## Rangap1 RAN GTPase activating protein 1 in Rattus norvegicus

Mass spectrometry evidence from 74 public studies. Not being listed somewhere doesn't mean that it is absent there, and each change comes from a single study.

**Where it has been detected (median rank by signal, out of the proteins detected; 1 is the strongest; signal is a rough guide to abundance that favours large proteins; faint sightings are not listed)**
spermatids; no. 270 of 4200 (1 study)
INS-1 cells; no. 340 of 5000 (1 study)
INS-1E cells; no. 430 of 6300 (2 studies, 120 to 740)
heart primordium; no. 500 of 7200 (1 study)
spermatocytes; no. 400 of 4300 (1 study)
primitive heart tube; no. 560 of 7100 (1 study)
Sertoli cells; no. 440 of 4400 (1 study)
astrocytes; no. 410 of 3700 (1 study)
RCS cells; no. 450 of 3400 (1 study)
cultured neuronal cells; no. 830 of 6300 (1 study)
thymus; no. 680 of 3800 (1 study)
PC12 cells; no. 710 of 3700 (2 studies, 480 to 940)
cardiomyocytes; no. 770 of 4000 (3 studies, 670 to 800)
NR8383 cells; no. 950 of 6000 (1 study)
atrial cardiomyocytes; no. 830 of 4400 (1 study)
neurointermediate lobe of pituitary; no. 1100 of 7400 (2 studies, 680 to 1500)
oligodendrocyte precursor cells; no. 770 of 3400 (1 study)
spinal cord; no. 1100 of 6700 (2 studies, 610 to 1600)
testis; no. 1000 of 4400 (2 studies, 960 to 1100)
cardiomyocyte-neuron co-culture; no. 780 of 2500 (1 study)
cardiac fibroblasts; no. 860 of 2800 (1 study)
skin; no. 460 of 780 (1 study)
medial prefrontal cortex; no. 1200 of 4500 (1 study)
frontal cortex; no. 1300 of 5800 (2 studies, 600 to 2100)
trigeminal ganglion; no. 1300 of 4800 (1 study)
bone marrow mesenchymal stromal cells; no. 1700 of 7300 (1 study)
submandibular gland; no. 1400 of 4700 (1 study)
prostate; no. 1300 of 3900 (1 study)
medial amygdala; no. 1400 of 4500 (1 study)
cortical neurons; no. 1300 of 3300 (2 studies, 1200 to 1300)
lung; no. 1900 of 7600 (2 studies, 1700 to 2100)
R28 cells; no. 1500 of 4200 (1 study)
hippocampus; no. 1500 of 4400 (9 studies, middle half 1300 to 1800)
left atrium; no. 1800 of 5600 (1 study)
brain; no. 1400 of 3600 (4 studies, 530 to 1900)
kidney; no. 2000 of 7300 (3 studies, 1700 to 2300)
right atrium; no. 1800 of 5700 (1 study)
ovary; no. 1200 of 2400 (1 study)
cerebellar white matter; no. 1800 of 4900 (1 study)
liver; no. 1600 of 3600 (8 studies, middle half 1100 to 1700)
left ventricle; no. 1900 of 5400 (1 study)
spinal dorsal horn; no. 1100 of 1700 (1 study)
primary hepatocytes; no. 1300 of 2200 (1 study)
right ventricle; no. 2100 of 5300 (1 study)
nucleus accumbens; no. 2200 of 5900 (2 studies, 1300 to 3100)
cerebellum molecular layer; no. 2000 of 5100 (1 study)
neocortex; no. 1700 of 3300 (1 study)
glomerulus; no. 2700 of 6200 (1 study)
heart; no. 2400 of 4600 (5 studies, 720 to 2900)
cerebral cortex; no. 2200 of 3900 (1 study)
skeletal muscle; no. 2100 of 3400 (1 study)
kidney tubules; no. 2800 of 5900 (1 study)
heart left ventricle; no. 2300 of 3300 (4 studies, 1500 to 2500)

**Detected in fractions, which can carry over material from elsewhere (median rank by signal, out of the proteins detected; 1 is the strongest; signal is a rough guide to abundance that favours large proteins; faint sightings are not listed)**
INS-1E cells, nucleus; no. 240 of 9300 (1 study)
INS-1E cells, cytoplasm; no. 710 of 6800 (1 study)
cultured neuronal cells, culture medium; no. 580 of 2900 (1 study)
frontal cortex, synaptosomes; no. 950 of 6700 (1 study)
INS-1E cells, membranes; no. 1700 of 9300 (1 study)
liver, microsomes; no. 1400 of 5400 (1 study)
L6 myoblasts, membranes; no. 1700 of 6200 (1 study)

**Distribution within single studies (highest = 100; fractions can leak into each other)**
testis 100, lung 51, kidney 44, skeletal muscle 32
fractions of INS-1E cells: nucleus 100, cytoplasm 24, whole 16, membranes 5

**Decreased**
membrane-enriched fraction of rat L6 myoblast cell line differentiated into myotubes | 3 days of differentiation vs undifferentiated myoblasts | 1.8× (n=3)
membrane-enriched fraction of rat L6 myoblast cell line differentiated into myotubes | 7-day myotubes vs undifferentiated myoblasts | 2× (n=3)

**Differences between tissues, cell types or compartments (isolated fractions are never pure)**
femoral bone tissue of rats | defect callus with scaffold vs contralateral bone, diabetic rats, 21 days | 1.7× lower (n=4)
Rattus norvegicus INS-1E cells | membrane fraction vs total lysate | 3.7× lower (n=3)
Rattus norvegicus INS-1E cells | nucleus vs total lysate | 5.8× higher (n=3)
Rattus norvegicus | testis vs kidney | 2.3× higher (n=4)
Rattus norvegicus | testis vs liver | 2.2× higher (n=3)